## NCU03963 (S-methyl-5'-thioadenosine phosphorylase), Neurospora crassa

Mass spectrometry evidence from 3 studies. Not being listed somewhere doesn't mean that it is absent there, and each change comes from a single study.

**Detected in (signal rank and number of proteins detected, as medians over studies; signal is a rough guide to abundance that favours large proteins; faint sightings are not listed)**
- mycelium	#660 of 3600 (1 study)
- cultured cells	#950 of 3200 (2 studies, 680 to 1200)
- conidia	#1500 of 3600 (1 study)